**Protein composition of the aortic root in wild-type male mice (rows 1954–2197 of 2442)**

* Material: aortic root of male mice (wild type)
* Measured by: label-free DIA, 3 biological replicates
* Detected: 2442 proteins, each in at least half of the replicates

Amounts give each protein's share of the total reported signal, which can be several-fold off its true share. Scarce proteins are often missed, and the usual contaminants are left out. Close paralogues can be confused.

| gene name | accession | description | abundance (ppm) | detected in |
| --- | --- | --- | --- | --- |
| Sumo3/Sumo2 | Q9Z172 | Small ubiquitin-related modifier 3 | 23 | 3/3 |
| Ptprz1 | B9EKR1 | Receptor-type tyrosine-protein phosphatase zeta | 23 | 3/3 |
| Dhrs7c | Q8CHS7 | Dehydrogenase/reductase SDR family member 7C | 23 | 2/3 |
| Atp5f1d | Q9D3D9 | ATP synthase F(1) complex subunit delta, mitochondrial | 23 | 2/3 |
| Nudt21 | Q9CQF3 | Cleavage and polyadenylation specificity factor subunit 5 | 23 | 3/3 |
| Glul | P15105 | Glutamine synthetase | 23 | 3/3 |
| Wasl | Q91YD9 | Actin nucleation-promoting factor WASL | 23 | 3/3 |
| Surf1 | P09925 | Surfeit locus protein 1 | 23 | 3/3 |
| Stat3 | P42227 | Signal transducer and activator of transcription 3 | 22 | 3/3 |
| Cops6 | O88545 | COP9 signalosome complex subunit 6 | 22 | 3/3 |
| Nup155 | Q99P88 | Nuclear pore complex protein Nup155 | 22 | 3/3 |
| Csk | P41241 | Tyrosine-protein kinase CSK | 22 | 3/3 |
| Comtd1 | Q8BIG7 | Catechol O-methyltransferase domain-containing protein 1 | 22 | 3/3 |
| Abi1 | Q8CBW3 | Abl interactor 1 | 22 | 3/3 |
| Lbr | Q3U9G9 | Delta(14)-sterol reductase LBR | 22 | 3/3 |
| Sh3gl1 | Q62419 | Endophilin-A2 | 22 | 3/3 |
| Lypla2 | Q9WTL7 | Acyl-protein thioesterase 2 | 22 | 3/3 |
| Inmt | P40936 | Indolethylamine N-methyltransferase | 22 | 2/3 |
| Islr | Q6GU68 | Immunoglobulin superfamily containing leucine-rich repeat protein | 22 | 3/3 |
| Q6PIU9 | Q6PIU9 | Uncharacterized protein FLJ45252 homolog | 22 | 3/3 |
| Apoa1 | Q00623 | Apolipoprotein A-I | 22 | 3/3 |
| Cpsf3 | Q9QXK7 | Cleavage and polyadenylation specificity factor subunit 3 | 22 | 3/3 |
| Top1 | Q04750 | DNA topoisomerase 1 | 22 | 3/3 |
| Nf2 | P46662 | Merlin | 22 | 3/3 |
| Sephs1 | Q8BH69 | Selenide, water dikinase 1 | 22 | 3/3 |
| Otub1 | Q7TQI3 | Ubiquitin thioesterase OTUB1 | 22 | 3/3 |
| Ikbip | Q9DBZ1 | Inhibitor of nuclear factor kappa-B kinase-interacting protein | 22 | 2/3 |
| Lclat1 | Q3UN02 | Lysocardiolipin acyltransferase 1 | 22 | 3/3 |
| Nudt16 | Q6P3D0 | U8 snoRNA-decapping enzyme | 21 | 3/3 |
| Emc8 | O70378 | ER membrane protein complex subunit 8 | 21 | 3/3 |
| Nox4 | Q9JHI8 | NADPH oxidase 4 | 21 | 3/3 |
| Cul5 | Q9D5V5 | Cullin-5 | 21 | 3/3 |
| Gbp1/Gbp2 | Q01514 | Guanylate-binding protein 1 | 21 | 3/3 |
| L2hgdh | Q91YP0 | L-2-hydroxyglutarate dehydrogenase, mitochondrial | 21 | 3/3 |
| Tmod3 | Q9JHJ0 | Tropomodulin-3 | 21 | 3/3 |
| Clptm1 | Q8VBZ3 | Putative lipid scramblase CLPTM1 | 21 | 3/3 |
| Npr2 | Q6VVW5 | Atrial natriuretic peptide receptor 2 | 21 | 3/3 |
| Usp7 | Q6A4J8 | Ubiquitin carboxyl-terminal hydrolase 7 | 21 | 3/3 |
| Nutf2 | P61971 | Nuclear transport factor 2 | 21 | 2/3 |
| Polr2a | P08775 | DNA-directed RNA polymerase II subunit RPB1 | 21 | 3/3 |
| Fcgrt | Q61559 | IgG receptor FcRn large subunit p51 | 21 | 3/3 |
| Vps26c | O35075 | Vacuolar protein sorting-associated protein 26C | 21 | 3/3 |
| Abracl | Q4KML4 | Costars family protein ABRACL | 21 | 3/3 |
| P01643 | P01643 | Ig kappa chain V-V region MOPC 173 | 21 | 2/3 |
| Ubxn4 | Q8VCH8 | UBX domain-containing protein 4 | 21 | 3/3 |
| Gclc | P97494 | Glutamate--cysteine ligase catalytic subunit | 21 | 3/3 |
| Apoa4 | P06728 | Apolipoprotein A-IV | 21 | 3/3 |
| Rcn2 | Q8BP92 | Reticulocalbin-2 | 20 | 3/3 |
| Thumpd1 | Q99J36 | THUMP domain-containing protein 1 | 20 | 3/3 |
| Bnip2 | O54940 | BCL2/adenovirus E1B 19 kDa protein-interacting protein 2 | 20 | 3/3 |
| Ppp3ca/Ppp3cb/Ppp3cc | P63328 | Protein phosphatase 3 catalytic subunit alpha | 20 | 3/3 |
| Cmya5 | Q70KF4 | Cardiomyopathy-associated protein 5 | 20 | 2/3 |
| Hyi | Q8R1F5 | Putative hydroxypyruvate isomerase | 20 | 3/3 |
| Htra3 | Q9D236 | Serine protease HTRA3 | 20 | 3/3 |
| Sh3glb1 | Q9JK48 | Endophilin-B1 | 20 | 3/3 |
| RO60 | O08848 | RNA-binding protein Ro60 | 20 | 3/3 |
| Ppil1 | Q9D0W5 | Peptidyl-prolyl cis-trans isomerase-like 1 | 20 | 3/3 |
| Nagk | Q9QZ08 | N-acetyl-D-glucosamine kinase | 20 | 3/3 |
| Rps6ka2/Rps6ka1/Rps6ka3 | Q9WUT3 | Ribosomal protein S6 kinase alpha-2 | 20 | 3/3 |
| Wdr5 | P61965 | WD repeat-containing protein 5 | 20 | 3/3 |
| Cybc1 | Q3TYS2 | Cytochrome b-245 chaperone 1 | 20 | 3/3 |
| Hspb6 | Q5EBG6 | Heat shock protein beta-6 | 20 | 3/3 |
| Pigs | Q6PD26 | GPI-anchor transamidase component PIGS | 20 | 3/3 |
| Scube3 | Q66PY1 | Signal peptide, CUB and EGF-like domain-containing protein 3 | 20 | 3/3 |
| Itm2b | O89051 | Integral membrane protein 2B | 20 | 3/3 |
| Sf3b6 | P59708 | Splicing factor 3B subunit 6 | 20 | 3/3 |
| Ap3d1 | O54774 | AP-3 complex subunit delta-1 | 20 | 3/3 |
| Map2k1 | P31938 | Dual specificity mitogen-activated protein kinase kinase 1 | 20 | 3/3 |
| Palm | Q9Z0P4 | Paralemmin-1 | 20 | 3/3 |
| Acox1 | Q9R0H0 | Peroxisomal acyl-coenzyme A oxidase 1 | 20 | 3/3 |
| Ddx17 | Q501J6 | Probable ATP-dependent RNA helicase DDX17 | 20 | 3/3 |
| Krt19 | P19001 | Keratin, type I cytoskeletal 19 | 20 | 3/3 |
| Plekho2 | Q8K124 | Pleckstrin homology domain-containing family O member 2 | 20 | 3/3 |
| Rexo2 | Q9D8S4 | Oligoribonuclease, mitochondrial | 20 | 3/3 |
| Ptpmt1 | Q66GT5 | Phosphatidylglycerophosphatase and protein-tyrosine phosphatase 1 | 20 | 3/3 |
| Scrib/Lrrc1 | Q80U72 | Protein scribble homolog | 20 | 2/3 |
| Sub1 | P11031 | Activated RNA polymerase II transcriptional coactivator p15 | 20 | 3/3 |
| Msrb3 | Q8BU85 | Methionine-R-sulfoxide reductase B3, mitochondrial | 19 | 3/3 |
| RtcA | Q9D7H3 | RNA 3'-terminal phosphate cyclase | 19 | 3/3 |
| Oplah | Q8K010 | 5-oxoprolinase | 19 | 3/3 |
| Abcf2 | Q99LE6 | ATP-binding cassette sub-family F member 2 | 19 | 2/3 |
| Ehbp1l1 | Q99MS7 | EH domain-binding protein 1-like protein 1 | 19 | 3/3 |
| Ubr4 | A2AN08 | E3 ubiquitin-protein ligase UBR4 | 19 | 3/3 |
| Ago1 | Q8CJG1 | Protein argonaute-1 | 19 | 3/3 |
| Actr10 | Q9QZB7 | Actin-related protein 10 | 19 | 3/3 |
| Mrpl11 | Q9CQF0 | Large ribosomal subunit protein uL11m | 19 | 3/3 |
| Tfrc | Q62351 | Transferrin receptor protein 1 | 19 | 2/3 |
| Bak1 | O08734 | Bcl-2 homologous antagonist/killer | 19 | 3/3 |
| Mob4 | Q6PEB6 | MOB-like protein phocein | 19 | 3/3 |
| Timm13 | P62075 | Mitochondrial import inner membrane translocase subunit Tim13 | 19 | 3/3 |
| Copg2 | Q9QXK3 | Coatomer subunit gamma-2 | 19 | 3/3 |
| Cacybp | Q9CXW3 | Calcyclin-binding protein | 19 | 3/3 |
| Ctps2 | P70303 | CTP synthase 2 | 19 | 3/3 |
| Acin1 | Q9JIX8 | Apoptotic chromatin condensation inducer in the nucleus | 18 | 3/3 |
| Srp68 | Q8BMA6 | Signal recognition particle subunit SRP68 | 18 | 3/3 |
| Itga9 | B8JK39 | Integrin alpha-9 | 18 | 3/3 |
| Gps1 | Q99LD4 | COP9 signalosome complex subunit 1 | 18 | 3/3 |
| Metap2 | O08663 | Methionine aminopeptidase 2 | 18 | 3/3 |
| Phgdh | Q61753 | D-3-phosphoglycerate dehydrogenase | 18 | 3/3 |
| Cbr3 | Q8K354 | Carbonyl reductase [NADPH] 3 | 18 | 3/3 |
| Sec24a | Q3U2P1 | Protein transport protein Sec24A | 18 | 3/3 |
| Ipo7 | Q9EPL8 | Importin-7 | 18 | 3/3 |
| Speg | Q62407 | Striated muscle-specific serine/threonine-protein kinase | 18 | 3/3 |
| Lgals8 | Q9JL15 | Galectin-8 | 18 | 3/3 |
| Rap2b | P61226 | Ras-related protein Rap-2b | 18 | 3/3 |
| Dync1li2 | Q6PDL0 | Cytoplasmic dynein 1 light intermediate chain 2 | 18 | 3/3 |
| Hexb | P20060 | Beta-hexosaminidase subunit beta | 18 | 2/3 |
| Serpinb8 | O08800 | Serpin B8 | 18 | 3/3 |
| Yipf3 | Q3UDR8 | Protein YIPF3 | 18 | 3/3 |
| Frzb | P97401 | Secreted frizzled-related protein 3 | 18 | 3/3 |
| Usp4 | P35123 | Ubiquitin carboxyl-terminal hydrolase 4 | 18 | 3/3 |
| Nup35 | Q8R4R6 | Nucleoporin NUP35 | 18 | 3/3 |
| Psme3 | P61290 | Proteasome activator complex subunit 3 | 18 | 3/3 |
| Serping1 | P97290 | Plasma protease C1 inhibitor | 18 | 3/3 |
| Twf2 | Q9Z0P5 | Twinfilin-2 | 18 | 3/3 |
| P4ha2 | Q60716 | Prolyl 4-hydroxylase subunit alpha-2 | 18 | 3/3 |
| Arhgef7 | Q9ES28 | Rho guanine nucleotide exchange factor 7 | 18 | 3/3 |
| Egfr | Q01279 | Epidermal growth factor receptor | 18 | 3/3 |
| Oxsm | Q9D404 | 3-oxoacyl-[acyl-carrier-protein] synthase, mitochondrial | 18 | 3/3 |
| Isoc1 | Q91V64 | Isochorismatase domain-containing protein 1 | 18 | 2/3 |
| Selenot | P62342 | Thioredoxin reductase-like selenoprotein T | 18 | 3/3 |
| Naga | Q9QWR8 | Alpha-N-acetylgalactosaminidase | 18 | 3/3 |
| Wipf1 | Q8K1I7 | WAS/WASL-interacting protein family member 1 | 18 | 3/3 |
| Rab12 | P35283 | Ras-related protein Rab-12 | 17 | 3/3 |
| Npc2 | Q9Z0J0 | NPC intracellular cholesterol transporter 2 | 17 | 2/3 |
| Gpx8 | Q9D7B7 | Probable glutathione peroxidase 8 | 17 | 3/3 |
| Gfpt2 | Q9Z2Z9 | Glutamine--fructose-6-phosphate aminotransferase [isomerizing] 2 | 17 | 2/3 |
| Ykt6 | Q9CQW1 | Synaptobrevin homolog YKT6 | 17 | 3/3 |
| Scamp3 | O35609 | Secretory carrier-associated membrane protein 3 | 17 | 3/3 |
| Sf3a1 | Q8K4Z5 | Splicing factor 3A subunit 1 | 17 | 3/3 |
| Ctnnal1 | O88327 | Alpha-catulin | 17 | 3/3 |
| Dbn1 | Q9QXS6 | Drebrin | 17 | 3/3 |
| Eif3j1/Eif3j2 | Q3UGC7 | Eukaryotic translation initiation factor 3 subunit J-A | 17 | 3/3 |
| Dcaf8 | Q8N7N5 | DDB1- and CUL4-associated factor 8 | 17 | 3/3 |
| Plvap | Q91VC4 | Plasmalemma vesicle-associated protein | 17 | 2/3 |
| Tspan4 | Q9DCK3 | Tetraspanin-4 | 17 | 2/3 |
| Rftn1 | Q6A0D4 | Raftlin | 17 | 2/3 |
| Ppp6r3 | Q922D4 | Serine/threonine-protein phosphatase 6 regulatory subunit 3 | 17 | 3/3 |
| Prpf40a | Q9R1C7 | Pre-mRNA-processing factor 40 homolog A | 17 | 3/3 |
| Ndufb8 | Q9D6J5 | NADH dehydrogenase [ubiquinone] 1 beta subcomplex subunit 8, mitochondrial | 17 | 3/3 |
| Mtrex | Q9CZU3 | Exosome RNA helicase MTR4 | 17 | 3/3 |
| Cdk5 | P49615 | Cyclin-dependent kinase 5 | 17 | 3/3 |
| Kpna6 | O35345 | Importin subunit alpha-7 | 17 | 3/3 |
| P01637 | P01637 | Ig kappa chain V-V region T1 | 17 | 2/3 |
| Aldh18a1 | Q9Z110 | Delta-1-pyrroline-5-carboxylate synthase | 17 | 3/3 |
| Brox | Q8K2Q7 | BRO1 domain-containing protein BROX | 16 | 3/3 |
| Csnk2a2 | O54833 | Casein kinase II subunit alpha' | 16 | 3/3 |
| Mfsd10 | Q9D2V8 | Major facilitator superfamily domain-containing protein 10 | 16 | 3/3 |
| Slc25a40 | Q8BGP6 | Mitochondrial glutathione transporter SLC25A40 | 16 | 2/3 |
| H2ac25/Hist1h2ao/H2ac7/… | Q8BFU2 | Histone H2A type 3 | 16 | 2/3 |
| Epn1 | Q80VP1 | Epsin-1 | 16 | 3/3 |
| Rimoc1 | Q8BR90 | RAB7A-interacting MON1-CCZ1 complex subunit 1 | 16 | 3/3 |
| Phldb1 | Q6PDH0 | Pleckstrin homology-like domain family B member 1 | 16 | 3/3 |
| Edc4 | Q3UJB9 | Enhancer of mRNA-decapping protein 4 | 16 | 3/3 |
| Rheb | Q921J2 | GTP-binding protein Rheb | 16 | 3/3 |
| Ermp1 | Q3UVK0 | Endoplasmic reticulum metallopeptidase 1 | 16 | 3/3 |
| Clip2/Clip1 | Q9Z0H8 | CAP-Gly domain-containing linker protein 2 | 16 | 3/3 |
| Chp1 | P61022 | Calcineurin B homologous protein 1 | 16 | 3/3 |
| Gja1 | P23242 | Gap junction alpha-1 protein | 16 | 3/3 |
| Abcf1 | Q6P542 | ATP-binding cassette sub-family F member 1 | 16 | 3/3 |
| Ephb2/Epha7 | P54763 | Ephrin type-B receptor 2 | 16 | 3/3 |
| Ube2k | P61087 | Ubiquitin-conjugating enzyme E2 K | 16 | 3/3 |
| Dcakd | Q8BHC4 | Dephospho-CoA kinase domain-containing protein | 16 | 3/3 |
| Sf3a3 | Q9D554 | Splicing factor 3A subunit 3 | 16 | 3/3 |
| Golim4 | Q8BXA1 | Golgi integral membrane protein 4 | 16 | 3/3 |
| Cobll1 | Q3UMF0 | Cordon-bleu protein-like 1 | 16 | 3/3 |
| Ca2 | P00920 | Carbonic anhydrase 2 | 16 | 3/3 |
| Atg4b | Q8BGE6 | Cysteine protease ATG4B | 16 | 3/3 |
| Exoc1 | Q8R3S6 | Exocyst complex component 1 | 16 | 3/3 |
| Ece1 | Q4PZA2 | Endothelin-converting enzyme 1 | 16 | 3/3 |
| Src | P05480 | Proto-oncogene tyrosine-protein kinase Src | 16 | 3/3 |
| Marchf5 | Q3KNM2 | E3 ubiquitin-protein ligase MARCHF5 | 16 | 2/3 |
| Ddx19a | Q61655 | ATP-dependent RNA helicase DDX19A | 16 | 3/3 |
| Scp2 | P32020 | Sterol carrier protein 2 | 16 | 3/3 |
| Ston1 | Q8CDJ8 | Stonin-1 | 16 | 3/3 |
| Plcb3 | P51432 | 1-phosphatidylinositol 4,5-bisphosphate phosphodiesterase beta-3 | 16 | 3/3 |
| Nup133 | Q8R0G9 | Nuclear pore complex protein Nup133 | 16 | 3/3 |
| Tbcb | Q9D1E6 | Tubulin-folding cofactor B | 15 | 3/3 |
| Atp2b1 | G5E829 | Plasma membrane calcium-transporting ATPase 1 | 15 | 3/3 |
| Tor1b | Q9ER41 | Torsin-1B | 15 | 3/3 |
| Ccar1 | Q8CH18 | Cell division cycle and apoptosis regulator protein 1 | 15 | 3/3 |
| Ppp2r5e | Q61151 | Serine/threonine-protein phosphatase 2A 56 kDa regulatory subunit epsilon isoform | 15 | 3/3 |
| Nt5e | Q61503 | 5'-nucleotidase | 15 | 3/3 |
| Trappc4 | Q9ES56 | Trafficking protein particle complex subunit 4 | 15 | 2/3 |
| Atp1b2 | P14231 | Sodium/potassium-transporting ATPase subunit beta-2 | 15 | 3/3 |
| Aifm2 | Q8BUE4 | Ferroptosis suppressor protein 1 | 15 | 3/3 |
| Cd2ap | Q9JLQ0 | CD2-associated protein | 15 | 3/3 |
| Mtfr1l | Q9CWE0 | Mitochondrial fission regulator 1-like | 15 | 3/3 |
| Mat2a | Q3THS6 | S-adenosylmethionine synthase isoform type-2 | 15 | 3/3 |
| Drg1 | P32233 | Developmentally-regulated GTP-binding protein 1 | 15 | 3/3 |
| Cops5 | O35864 | COP9 signalosome complex subunit 5 | 15 | 3/3 |
| Bles03 | Q8VD62 | UPF0696 protein C11orf68 homolog | 15 | 3/3 |
| Washc4 | Q3UMB9 | WASH complex subunit 4 | 15 | 3/3 |
| Gpam | Q61586 | Glycerol-3-phosphate acyltransferase 1, mitochondrial | 15 | 3/3 |
| Col5a1 | O88207 | Collagen alpha-1(V) chain | 15 | 3/3 |
| Arhgef25 | Q9CWR0 | Rho guanine nucleotide exchange factor 25 | 15 | 3/3 |
| Prrc1 | Q3UPH1 | Protein PRRC1 | 15 | 3/3 |
| Hdhd3 | Q9CYW4 | Haloacid dehalogenase-like hydrolase domain-containing protein 3 | 15 | 3/3 |
| Itsn1 | Q9Z0R4 | Intersectin-1 | 15 | 3/3 |
| Hspb8 | Q9JK92 | Heat shock protein beta-8 | 15 | 3/3 |
| Stx7 | O70439 | Syntaxin-7 | 15 | 2/3 |
| Srp54 | P14576 | Signal recognition particle subunit SRP54 | 15 | 3/3 |
| Fdxr | Q61578 | NADPH:adrenodoxin oxidoreductase, mitochondrial | 15 | 3/3 |
| Gstz1 | Q9WVL0 | Maleylacetoacetate isomerase | 15 | 3/3 |
| Septin10 | Q8C650 | Septin-10 | 15 | 3/3 |
| Luzp1 | Q8R4U7 | Leucine zipper protein 1 | 15 | 3/3 |
| Arap1 | Q4LDD4 | Arf-GAP with Rho-GAP domain, ANK repeat and PH domain-containing protein 1 | 15 | 3/3 |
| Cd163 | Q2VLH6 | Scavenger receptor cysteine-rich type 1 protein M130 | 15 | 3/3 |
| Cul3 | Q9JLV5 | Cullin-3 | 15 | 3/3 |
| Pspc1 | Q8R326 | Paraspeckle component 1 | 15 | 3/3 |
| Mapre2 | Q8R001 | Microtubule-associated protein RP/EB family member 2 | 15 | 3/3 |
| Ewsr1 | Q61545 | RNA-binding protein EWS | 14 | 3/3 |
| Sec16a | E9QAT4 | Protein transport protein Sec16A | 14 | 2/3 |
| Sgpl1 | Q8R0X7 | Sphingosine-1-phosphate lyase 1 | 14 | 3/3 |
| Cygb | Q9CX80 | Cytoglobin | 14 | 3/3 |
| Snf8 | Q9CZ28 | Vacuolar-sorting protein SNF8 | 14 | 3/3 |
| Cmas | Q99KK2 | N-acylneuraminate cytidylyltransferase | 14 | 3/3 |
| Diaph1 | O08808 | Protein diaphanous homolog 1 | 14 | 3/3 |
| Gmds | Q8K0C9 | GDP-mannose 4,6 dehydratase | 14 | 3/3 |
| P03987 | P03987 | Ig gamma-3 chain C region | 14 | 2/3 |
| Lin7c | O88952 | Protein lin-7 homolog C | 14 | 3/3 |
| Mrrf | Q9D6S7 | Ribosome-recycling factor, mitochondrial | 14 | 2/3 |
| Rab11fip5 | Q8R361 | Rab11 family-interacting protein 5 | 14 | 3/3 |
| Thoc2 | B1AZI6 | THO complex subunit 2 | 14 | 3/3 |
| Clint1 | Q99KN9 | Clathrin interactor 1 | 14 | 3/3 |
| Akap12 | Q9WTQ5 | A-kinase anchor protein 12 | 14 | 3/3 |
| Gatd1 | Q8BFQ8 | Glutamine amidotransferase-like class 1 domain-containing protein 1 | 14 | 3/3 |
| Mlycd | Q99J39 | Malonyl-CoA decarboxylase, mitochondrial | 14 | 2/3 |
| Usp10 | P52479 | Ubiquitin carboxyl-terminal hydrolase 10 | 14 | 3/3 |
| Map2k4 | P47809 | Dual specificity mitogen-activated protein kinase kinase 4 | 14 | 3/3 |
| Rpl21 | O09167 | Large ribosomal subunit protein eL21 | 14 | 3/3 |
| Hdac2 | P70288 | Histone deacetylase 2 | 14 | 2/3 |
| Plxnb2 | B2RXS4 | Plexin-B2 | 14 | 3/3 |
| Ugt1a6 | Q64435 | UDP-glucuronosyltransferase 1A6 | 14 | 2/3 |
| Dab2 | P98078 | Disabled homolog 2 | 14 | 3/3 |
| Dcaf7 | P61963 | DDB1- and CUL4-associated factor 7 | 14 | 3/3 |
| Fkbp4 | P30416 | Peptidyl-prolyl cis-trans isomerase FKBP4 | 14 | 3/3 |
| Sccpdh | Q8R127 | Saccharopine dehydrogenase-like oxidoreductase | 14 | 3/3 |
| Ugdh | O70475 | UDP-glucose 6-dehydrogenase | 13 | 2/3 |
| Agpat1 | O35083 | 1-acyl-sn-glycerol-3-phosphate acyltransferase alpha | 13 | 2/3 |
| Ddx3y | Q62095 | ATP-dependent RNA helicase DDX3Y | 13 | 3/3 |
| Exoc2 | Q9D4H1 | Exocyst complex component 2 | 13 | 3/3 |
| Rbbp7 | Q60973 | Histone-binding protein RBBP7 | 13 | 3/3 |
| Usp39 | Q3TIX9 | Ubiquitin carboxyl-terminal hydrolase 39 | 13 | 3/3 |